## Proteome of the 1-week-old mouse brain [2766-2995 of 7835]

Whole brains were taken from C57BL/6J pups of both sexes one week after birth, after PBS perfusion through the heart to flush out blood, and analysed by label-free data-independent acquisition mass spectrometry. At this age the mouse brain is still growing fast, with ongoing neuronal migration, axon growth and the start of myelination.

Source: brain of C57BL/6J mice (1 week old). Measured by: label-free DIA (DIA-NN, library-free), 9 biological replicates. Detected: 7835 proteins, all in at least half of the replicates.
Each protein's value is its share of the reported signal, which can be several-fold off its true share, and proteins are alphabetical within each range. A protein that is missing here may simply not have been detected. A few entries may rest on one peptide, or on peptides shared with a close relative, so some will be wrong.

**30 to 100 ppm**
{"gene": "Abhd16a", "protein": "Phosphatidylserine lipase ABHD16A"}
{"gene": "Acad8", "protein": "Isobutyryl-CoA dehydrogenase, mitochondrial"}
{"gene": "Acbd3", "protein": "Golgi resident protein GCP60"}
{"gene": "Acbd6", "protein": "Acyl-CoA-binding domain-containing protein 6"}
{"gene": "Acot8", "protein": "Acyl-coenzyme A thioesterase 8"}
{"gene": "Acss2", "protein": "Acetyl-coenzyme A synthetase, cytoplasmic"}
{"gene": "Adam10", "protein": "Disintegrin and metalloproteinase domain-containing protein 10"}
{"gene": "Adissp", "protein": "Adipose-secreted signaling protein"}
{"gene": "Agl", "protein": "Glycogen debranching enzyme"}
{"gene": "Ago2", "protein": "Protein argonaute-2"}
{"gene": "Ahsg", "protein": "Alpha-2-HS-glycoprotein"}
{"gene": "Amfr", "protein": "E3 ubiquitin-protein ligase AMFR"}
{"gene": "Anapc2", "protein": "Anaphase-promoting complex subunit 2"}
{"gene": "Ankmy2", "protein": "Ankyrin repeat and MYND domain-containing protein 2"}
{"gene": "Arpc1b", "protein": "Actin-related protein 2/3 complex subunit 1B"}
{"gene": "Arpin", "protein": "Arpin"}
{"gene": "Arsb", "protein": "Arylsulfatase B"}
{"gene": "Arvcf", "protein": "Splicing regulator ARVCF"}
{"gene": "As3mt", "protein": "Arsenite methyltransferase"}
{"gene": "Atp13a1", "protein": "Endoplasmic reticulum transmembrane helix translocase"}
{"gene": "Atp6ap2", "protein": "Renin receptor"}
{"gene": "Babam1", "protein": "BRISC and BRCA1-A complex member 1"}
{"gene": "BC034090", "protein": "cDNA sequence BC034090"}
{"gene": "Ca8", "protein": "Carbonic anhydrase-related protein"}
{"gene": "Cacnb1", "protein": "Voltage-dependent L-type calcium channel subunit beta-1"}
{"gene": "Cacng8", "protein": "Voltage-dependent calcium channel gamma-8 subunit"}
{"gene": "Cald1", "protein": "Caldesmon 1"}
{"gene": "Carmil1", "protein": "F-actin-uncapping protein LRRC16A"}
{"gene": "Cdc16", "protein": "Cell division cycle protein 16 homolog"}
{"gene": "Chd5", "protein": "Chromodomain-helicase-DNA-binding protein 5"}
{"gene": "Chp1", "protein": "Calcineurin B homologous protein 1"}
{"gene": "Clstn1", "protein": "Calsyntenin-1"}
{"gene": "Clstn3", "protein": "Calsyntenin-3"}
{"gene": "Cmtr1", "protein": "Cap-specific mRNA (nucleoside-2'-O-)-methyltransferase 1"}
{"gene": "Cnot3", "protein": "CCR4-NOT transcription complex subunit 3"}
{"gene": "Cntnap4", "protein": "Contactin-associated protein-like 4"}
{"gene": "Coa3", "protein": "Cytochrome c oxidase assembly factor 3 homolog, mitochondrial"}
{"gene": "Col4a2", "protein": "Collagen alpha-2(IV) chain"}
{"gene": "Cops7b", "protein": "COP9 signalosome complex subunit 7b"}
{"gene": "Creb1", "protein": "Cyclic AMP-responsive element-binding protein 1"}
{"gene": "Crebzf", "protein": "CREB/ATF bZIP transcription factor"}
{"gene": "Cryl1", "protein": "Lambda-crystallin homolog"}
{"gene": "Cstf1", "protein": "Cleavage stimulation factor subunit 1"}
{"gene": "Ctps2", "protein": "CTP synthase 2"}
{"gene": "Ctu2", "protein": "Cytoplasmic tRNA 2-thiolation protein 2"}
{"gene": "Ddi2", "protein": "Protein DDI1 homolog 2"}
{"gene": "Dgki", "protein": "Diacylglycerol kinase iota"}
{"gene": "Dhrs13", "protein": "Dehydrogenase/reductase SDR family member 13"}
{"gene": "Dis3l", "protein": "DIS3-like exonuclease 1"}
{"gene": "Dnajb4", "protein": "DnaJ homolog subfamily B member 4"}
{"gene": "Dnajc13", "protein": "DnaJ heat shock protein family (Hsp40) member C13"}
{"gene": "Dnmt1", "protein": "DNA (cytosine-5)-methyltransferase 1"}
{"gene": "Dock9", "protein": "Dedicator of cytokinesis protein 9"}
{"gene": "Dtx3", "protein": "Probable E3 ubiquitin-protein ligase DTX3"}
{"gene": "Dynlt3", "protein": "Dynein light chain Tctex-type 3"}
{"gene": "Eea1", "protein": "Early endosome antigen 1"}
{"gene": "Eif2b3", "protein": "Eukaryotic translation initiation factor 2B, subunit 3"}
{"gene": "Epb41", "protein": "Protein 4.1"}
{"gene": "Epha4", "protein": "Ephrin type-A receptor 4"}
{"gene": "FAM120A", "protein": "Constitutive coactivator of PPAR-gamma-like protein 1"}
{"gene": "Fam169a", "protein": "Soluble lamin-associated protein of 75 kDa"}
{"gene": "Fech", "protein": "Ferrochelatase, mitochondrial"}
{"gene": "Fgf12", "protein": "Fibroblast growth factor 12"}
{"gene": "Fkbp1b", "protein": "Peptidyl-prolyl cis-trans isomerase FKBP1B"}
{"gene": "Flii", "protein": "Protein flightless-1 homolog"}
{"gene": "Flnb", "protein": "Filamin-B"}
{"gene": "Fto", "protein": "Alpha-ketoglutarate-dependent dioxygenase FTO"}
{"gene": "Gabarapl1", "protein": "Gamma-aminobutyric acid receptor-associated protein-like 1"}
{"gene": "Gabra1", "protein": "Gamma-aminobutyric acid receptor subunit alpha-1"}
{"gene": "Gar1", "protein": "H/ACA ribonucleoprotein complex subunit 1"}
{"gene": "Gatad2b", "protein": "Transcriptional repressor p66-beta"}
{"gene": "Gfm1", "protein": "Elongation factor G, mitochondrial"}
{"gene": "Ggct", "protein": "Gamma-glutamylcyclotransferase"}
{"gene": "Ggt7", "protein": "Glutathione hydrolase 7"}
{"gene": "Glb1", "protein": "Beta-galactosidase"}
{"gene": "Gmppb", "protein": "Mannose-1-phosphate guanylyltransferase catalytic subunit beta"}
{"gene": "Gng10", "protein": "Guanine nucleotide-binding protein G(I)/G(S)/G(O) subunit gamma-10"}
{"gene": "Gnpda1", "protein": "Glucosamine-6-phosphate deaminase 1"}
{"gene": "Gns", "protein": "N-acetylglucosamine-6-sulfatase"}
{"gene": "Gpaa1", "protein": "GPI-anchor transamidase component GPAA1"}
{"gene": "Gpd1", "protein": "Glycerol-3-phosphate dehydrogenase [NAD(+)], cytoplasmic"}
{"gene": "Hddc2", "protein": "5'-deoxynucleotidase HDDC2"}
{"gene": "Herc2", "protein": "E3 ubiquitin-protein ligase HERC2"}
{"gene": "Hexa", "protein": "Beta-hexosaminidase subunit alpha"}
{"gene": "Hmgn5", "protein": "High mobility group nucleosome-binding domain-containing protein 5"}
{"gene": "Hspa14", "protein": "Heat shock 70 kDa protein 14"}
{"gene": "Ift22", "protein": "Intraflagellar transport protein 22 homolog"}
{"gene": "Igf2r", "protein": "Cation-independent mannose-6-phosphate receptor"}
{"gene": "Iglon5", "protein": "IgLON family member 5"}
{"gene": "Impact", "protein": "Protein IMPACT"}
{"gene": "Irf2bpl", "protein": "Probable E3 ubiquitin-protein ligase IRF2BPL"}
{"gene": "Itpr3", "protein": "Inositol 1,4,5-trisphosphate-gated calcium channel ITPR3"}
{"gene": "Jagn1", "protein": "Protein jagunal homolog 1"}
{"gene": "Kcnd2", "protein": "A-type voltage-gated potassium channel KCND2"}
{"gene": "Kgd4", "protein": "Alpha-ketoglutarate dehydrogenase component 4"}
{"gene": "Kiaa0513", "protein": "Uncharacterized protein KIAA0513"}
{"gene": "Kng1", "protein": "Kininogen-1"}
{"gene": "Kpna1", "protein": "Importin subunit alpha-5"}
{"gene": "Krt17", "protein": "Keratin, type I cytoskeletal 17"}
{"gene": "Lamtor1", "protein": "Ragulator complex protein LAMTOR1"}
{"gene": "Lamtor5", "protein": "Ragulator complex protein LAMTOR5"}
{"gene": "Limch1", "protein": "LIM and calponin homology domains-containing protein 1"}
{"gene": "Lims1", "protein": "LIM and senescent cell antigen-like-containing domain protein 1"}
{"gene": "Lrrc7", "protein": "Leucine-rich repeat-containing protein 7"}
{"gene": "Lyrm4", "protein": "LYR motif-containing protein 4"}
{"gene": "Lztfl1", "protein": "Leucine zipper transcription factor-like protein 1"}
{"gene": "Madd", "protein": "MAP kinase-activating death domain protein"}
{"gene": "Magt1", "protein": "Dolichyl-diphosphooligosaccharide--protein glycosyltransferase subunit MAGT1"}
{"gene": "Mamdc4", "protein": "Apical endosomal glycoprotein"}
{"gene": "Man2c1", "protein": "Alpha-mannosidase 2C1"}
{"gene": "Maob", "protein": "Amine oxidase [flavin-containing] B"}
{"gene": "Mapk8ip2", "protein": "C-Jun-amino-terminal kinase-interacting protein 2"}
{"gene": "Marchf5", "protein": "E3 ubiquitin-protein ligase MARCHF5"}
{"gene": "Mcm2", "protein": "DNA replication licensing factor MCM2"}
{"gene": "Mfn1", "protein": "Mitofusin-1"}
{"gene": "Mfn2", "protein": "Mitofusin-2"}
{"gene": "Minpp1", "protein": "Multiple inositol polyphosphate phosphatase 1"}
{"gene": "Mllt11", "protein": "Protein AF1q"}
{"gene": "Mrpl43", "protein": "Large ribosomal subunit protein mL43"}
{"gene": "Mrps27", "protein": "Small ribosomal subunit protein mS27"}
{"gene": "Mtfr1l", "protein": "Mitochondrial fission regulator 1-like"}
{"gene": "Mtmr2", "protein": "Phosphatidylinositol-3,5-bisphosphate 3-phosphatase MTMR2"}
{"gene": "Mtss2", "protein": "Protein MTSS 2"}
{"gene": "Myadm", "protein": "Myeloid-associated differentiation marker"}
{"gene": "Myo15a", "protein": "Unconventional myosin-XV"}
{"gene": "Naa30", "protein": "N-alpha-acetyltransferase 30"}
{"gene": "Nars2", "protein": "Asparaginyl-tRNA synthetase"}
{"gene": "Nck1", "protein": "SH2/SH3 adapter protein Nck1"}
{"gene": "Ndufb2", "protein": "NADH dehydrogenase [ubiquinone] 1 beta subcomplex subunit 2, mitochondrial"}
{"gene": "Nfs1", "protein": "Cysteine desulfurase"}
{"gene": "Niban2", "protein": "Protein Niban 2"}
{"gene": "Nisch", "protein": "Nischarin"}
{"gene": "Nnt", "protein": "NAD(P) transhydrogenase, mitochondrial"}
{"gene": "Npl", "protein": "N-acetylneuraminate lyase"}
{"gene": "Npr2", "protein": "Atrial natriuretic peptide receptor 2"}
{"gene": "Nras", "protein": "GTPase NRas"}
{"gene": "Nrbp2", "protein": "Nuclear receptor-binding protein 2"}
{"gene": "Nt5c3a", "protein": "Cytosolic 5'-nucleotidase 3A"}
{"gene": "Nucb2", "protein": "Nucleobindin-2"}
{"gene": "Nudcd2", "protein": "NudC domain-containing protein 2"}
{"gene": "Nup153", "protein": "Nuclear pore complex protein Nup153"}
{"gene": "Ocrl", "protein": "Inositol polyphosphate 5-phosphatase OCRL"}
{"gene": "Pak6", "protein": "Serine/threonine-protein kinase PAK 6"}
{"gene": "Pcbp4", "protein": "Poly(rC)-binding protein 4"}
{"gene": "Pck2", "protein": "Phosphoenolpyruvate carboxykinase [GTP], mitochondrial"}
{"gene": "Pde10a", "protein": "cAMP and cAMP-inhibited cGMP 3',5'-cyclic phosphodiesterase 10A"}
{"gene": "Pelp1", "protein": "Proline-, glutamic acid- and leucine-rich protein 1"}
{"gene": "Pex5", "protein": "Peroxisomal targeting signal 1 receptor"}
{"gene": "Pik3r1", "protein": "Phosphatidylinositol 3-kinase regulatory subunit alpha"}
{"gene": "Pip4p1", "protein": "Type 1 phosphatidylinositol 4,5-bisphosphate 4-phosphatase"}
{"gene": "Pkn1", "protein": "Serine/threonine-protein kinase N1"}
{"gene": "Plrg1", "protein": "Pleiotropic regulator 1"}
{"gene": "Pmp2", "protein": "Myelin P2 protein"}
{"gene": "Pnpo", "protein": "Pyridoxine-5'-phosphate oxidase"}
{"gene": "Polr2b", "protein": "DNA-directed RNA polymerase II subunit RPB2"}
{"gene": "Ppp1r12a", "protein": "Protein phosphatase 1 regulatory subunit 12A"}
{"gene": "Ppp1r14b", "protein": "Protein phosphatase 1 regulatory subunit 14B"}
{"gene": "Ppp1r9a", "protein": "Protein phosphatase 1, regulatory subunit 9A"}
{"gene": "Prpf31", "protein": "U4/U6 small nuclear ribonucleoprotein Prp31"}
{"gene": "Prpsap2", "protein": "Phosphoribosyl pyrophosphate synthase-associated protein 2"}
{"gene": "Prr36", "protein": "Proline-rich 36"}
{"gene": "Ptk7", "protein": "Inactive tyrosine-protein kinase 7"}
{"gene": "Ptpn1", "protein": "Tyrosine-protein phosphatase non-receptor type 1"}
{"gene": "Ptpn23", "protein": "Tyrosine-protein phosphatase non-receptor type 23"}
{"gene": "Ptpn9", "protein": "Tyrosine-protein phosphatase non-receptor type 9"}
{"gene": "Q8C3W1", "protein": "Uncharacterized protein C1orf198 homolog"}
{"gene": "Rab9b", "protein": "Ras-related protein Rab-9B"}
{"gene": "Rae1", "protein": "mRNA export factor"}
{"gene": "Rfk", "protein": "Riboflavin kinase"}
{"gene": "Rgs6", "protein": "Regulator of G-protein signaling 6"}
{"gene": "Rgs7", "protein": "Regulator of G-protein signaling 7"}
{"gene": "Rprd1b", "protein": "Regulation of nuclear pre-mRNA domain-containing protein 1B"}
{"gene": "Rundc3a", "protein": "RUN domain-containing protein 3A"}
{"gene": "S100a11", "protein": "Protein S100-A11"}
{"gene": "Samhd1", "protein": "Deoxynucleoside triphosphate triphosphohydrolase SAMHD1"}
{"gene": "Sar1a", "protein": "Small COPII coat GTPase SAR1A"}
{"gene": "Satb1", "protein": "DNA-binding protein SATB1"}
{"gene": "Scg3", "protein": "Secretogranin-3"}
{"gene": "Scn2a", "protein": "Sodium channel protein type 2 subunit alpha"}
{"gene": "Scyl2", "protein": "SCY1-like protein 2"}
{"gene": "Selenoh", "protein": "Selenoprotein H"}
{"gene": "Serpinb6d", "protein": "OTTMUSG00000000712 protein"}
{"gene": "Setd3", "protein": "Actin-histidine N-methyltransferase"}
{"gene": "Sez6l", "protein": "Seizure 6-like protein"}
{"gene": "Sf3b5", "protein": "Splicing factor 3B subunit 5"}
{"gene": "Shank2", "protein": "SH3 and multiple ankyrin repeat domains protein 2"}
{"gene": "Slc30a1", "protein": "Proton-coupled zinc antiporter SLC30A1"}
{"gene": "Slc6a17", "protein": "Sodium-dependent neutral amino acid transporter SLC6A17"}
{"gene": "Smdt1", "protein": "Essential MCU regulator, mitochondrial"}
{"gene": "Snf8", "protein": "Vacuolar-sorting protein SNF8"}
{"gene": "Snx17", "protein": "Sorting nexin-17"}
{"gene": "Snx5", "protein": "Sorting nexin-5"}
{"gene": "Sorbs2", "protein": "Sorbin and SH3 domain-containing protein 2"}
{"gene": "Srp14", "protein": "Signal recognition particle 14 kDa protein"}
{"gene": "Srpk2", "protein": "SRSF protein kinase 2"}
{"gene": "Srprb", "protein": "Signal recognition particle receptor subunit beta"}
{"gene": "Srr", "protein": "Serine racemase"}
{"gene": "Stk4", "protein": "Serine/threonine-protein kinase 4"}
{"gene": "Syt12", "protein": "Synaptotagmin-12"}
{"gene": "Syvn1", "protein": "E3 ubiquitin-protein ligase synoviolin"}
{"gene": "Tapt1", "protein": "Transmembrane anterior posterior transformation protein 1"}
{"gene": "Tbc1d13", "protein": "TBC1 domain family member 13"}
{"gene": "Tbcc", "protein": "Tubulin-specific chaperone C"}
{"gene": "Tbce", "protein": "Tubulin-specific chaperone E"}
{"gene": "Tiam1", "protein": "Rho guanine nucleotide exchange factor TIAM1"}
{"gene": "Tigar", "protein": "Fructose-2,6-bisphosphatase TIGAR"}
{"gene": "Tjp1", "protein": "Tight junction protein 1"}
{"gene": "Tmem126a", "protein": "Transmembrane protein 126A"}
{"gene": "Tmem167a", "protein": "Protein kish-A"}
{"gene": "Tmem254", "protein": "Transmembrane protein 254"}
{"gene": "Tmod3", "protein": "Tropomodulin-3"}
{"gene": "Tprkb", "protein": "EKC/KEOPS complex subunit Tprkb"}
{"gene": "Trip12", "protein": "E3 ubiquitin-protein ligase TRIP12"}
{"gene": "Ubxn6", "protein": "UBX domain-containing protein 6"}
{"gene": "Uevld", "protein": "Ubiquitin-conjugating enzyme E2 variant 3"}
{"gene": "Unc119b", "protein": "Protein unc-119 homolog B"}
{"gene": "Uqcc2", "protein": "Ubiquinol-cytochrome c reductase complex assembly factor 2"}
{"gene": "Uros", "protein": "Uroporphyrinogen-III synthase"}
{"gene": "Usp24", "protein": "Ubiquitin carboxyl-terminal hydrolase 24"}
{"gene": "Vac14", "protein": "Protein VAC14 homolog"}
{"gene": "Vps11", "protein": "Vacuolar protein sorting-associated protein 11 homolog"}
{"gene": "Vps33a", "protein": "Vacuolar protein sorting-associated protein 33A"}
{"gene": "Vps53", "protein": "Vacuolar protein sorting-associated protein 53 homolog"}
{"gene": "Wasl", "protein": "Actin nucleation-promoting factor WASL"}
{"gene": "Wbp11", "protein": "WW domain-binding protein 11"}
{"gene": "Wdr5", "protein": "WD repeat-containing protein 5"}
{"gene": "Wdr6", "protein": "tRNA (34-2'-O)-methyltransferase regulator WDR6"}
{"gene": "Ylpm1", "protein": "YLP motif-containing protein 1"}
{"gene": "Zc3h15", "protein": "Zinc finger CCCH domain-containing protein 15"}
{"gene": "Zyx", "protein": "Zyxin"}